Glycine max LOC100786455, Dihydrolipoamide acetyltransferase component of pyruvate dehydrogenase complex [I1LD65]

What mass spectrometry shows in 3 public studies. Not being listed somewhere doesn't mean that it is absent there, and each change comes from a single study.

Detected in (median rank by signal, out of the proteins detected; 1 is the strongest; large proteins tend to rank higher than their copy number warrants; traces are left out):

radicle | rank 1700 of 3100 (1 study)
leaf | rank 3500 of 7200 (1 study)
root | rank 3400 of 5500 (1 study)